# Itpa, Inosine triphosphate pyrophosphatase in Rattus norvegicus

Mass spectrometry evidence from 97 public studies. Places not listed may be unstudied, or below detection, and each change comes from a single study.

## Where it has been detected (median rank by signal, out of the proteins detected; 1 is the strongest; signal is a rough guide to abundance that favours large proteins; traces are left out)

NR8383 cells; #520 of 6000 (1 study)
thymus; #520 of 3800 (1 study)
INS-1E cells; #700 of 6300 (2 studies, 650 to 740)
lung; #640 of 5100 (3 studies, 630 to 1100)
cerebral cortex; #610 of 3900 (1 study)
spleen; #550 of 2600 (1 study)
heart primordium; #920 of 7200 (1 study)
PC12 cells; #660 of 3600 (3 studies, 400 to 1400)
ovary; #550 of 2400 (1 study)
primitive heart tube; #950 of 7100 (1 study)
cardiomyocytes; #670 of 3500 (4 studies, 530 to 1700)
prostate; #750 of 3900 (1 study)
cultured neuronal cells; #980 of 6300 (1 study)
visual cortex; #540 of 1900 (1 study)
submandibular gland; #870 of 4700 (1 study)
trigeminal ganglion; #900 of 4800 (1 study)
spermatids; #850 of 4200 (1 study)
RCS cells; #760 of 3400 (1 study)
Sertoli cells; #880 of 4400 (1 study)
neocortex; #770 of 3300 (1 study)
spermatocytes; #910 of 4300 (1 study)
kidney; #930 of 4000 (6 studies, 660 to 1400)
left atrium; #1100 of 5600 (1 study)
brain; #840 of 3200 (9 studies, middle half 630 to 1100)
muscle; #570 of 1400 (1 study)
hippocampus; #980 of 4200 (10 studies, middle half 740 to 1400)
right ventricle; #1100 of 5300 (1 study)
right atrium; #1200 of 5700 (1 study)
cardiac fibroblasts; #820 of 2800 (1 study)
cortical neurons; #900 of 3300 (2 studies, 420 to 1400)
testis; #880 of 3000 (4 studies, 690 to 1200)
nucleus accumbens; #1300 of 5900 (2 studies, 710 to 1900)
skeletal muscle; #860 of 2600 (2 studies, 570 to 1100)
kidney tubules; #1300 of 5900 (1 study)
bone marrow mesenchymal stromal cells; #1500 of 7300 (1 study)
spinal cord; #1300 of 5500 (4 studies, 1000 to 2400)
medial amygdala; #1200 of 4500 (1 study)
left ventricle; #1300 of 5400 (1 study)
liver; #930 of 2800 (13 studies, middle half 810 to 980)
colon; #750 of 1800 (1 study)
primary hepatocytes; #860 of 2200 (1 study)
INS-1 832/13 cells; #1100 of 3200 (1 study)
astrocytes; #1100 of 3700 (1 study)
heart ventricle; #930 of 2100 (1 study)
neurointermediate lobe of pituitary; #1700 of 7400 (2 studies, 1300 to 2200)
cochlea; #940 of 2000 (1 study)
heart; #1300 of 4000 (11 studies, middle half 770 to 1500)
lateral septum; #1400 of 3800 (1 study)
INS-1 cells; #1700 of 5000 (1 study)
heart left ventricle; #1400 of 3300 (4 studies, 1200 to 2100)
spinal dorsal horn; #1000 of 1700 (1 study)
glomerulus; #2000 of 6200 (1 study)
urine; #1100 of 1900 (1 study)
oligodendrocyte precursor cells; #1500 of 3400 (1 study)
atrial cardiomyocytes; #1800 of 4400 (1 study)
medial prefrontal cortex; #2000 of 4500 (1 study)
cerebellar white matter; #2000 of 4900 (1 study)
frontal cortex; #2200 of 5800 (2 studies, 1800 to 2700)
cardiomyocyte-neuron co-culture; #1500 of 2500 (1 study)
cerebellum molecular layer; #2300 of 5100 (1 study)
R28 cells; #2900 of 4200 (1 study)

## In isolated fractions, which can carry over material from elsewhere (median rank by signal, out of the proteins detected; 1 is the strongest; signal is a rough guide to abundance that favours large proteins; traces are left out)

INS-1E cells, cytoplasm; #240 of 6800 (1 study)
cultured neuronal cells, culture medium; #250 of 2900 (1 study)
prefrontal cortex, cytosol; #230 of 1200 (2 studies)
juxtamedullary renal cortex, depleted of abundant proteins; #300 of 1500 (1 study)
outer renal cortex, depleted of abundant proteins; #330 of 1500 (1 study)

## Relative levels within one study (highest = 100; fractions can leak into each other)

fractions of INS-1E cells: cytoplasm 100, whole 23, membranes 2, nucleus 1

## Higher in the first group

angiotumoroid (tumor cells plus microvascular fragments) vs microvascular fragment spheroid [angiotumoroids of primary rat breast tumor cells co-cultured with adipose-derived microvascular fragments in low-attachment culture vs spheroids of rat adipose-derived microvascular fragments grown in low-attachment culture]: 1.5x (n=4)
7-day myotubes vs undifferentiated myoblasts [membrane-enriched fraction of rat L6 myoblast cell line differentiated into myotubes]: 1.4x (n=3)

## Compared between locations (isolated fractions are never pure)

cytoplasm vs total lysate [Rattus norvegicus INS-1E cells]: 3.2x higher (n=3)
membrane fraction vs total lysate [Rattus norvegicus INS-1E cells]: 17x lower (n=3)
nucleus vs total lysate [Rattus norvegicus INS-1E cells]: 40x lower (n=3)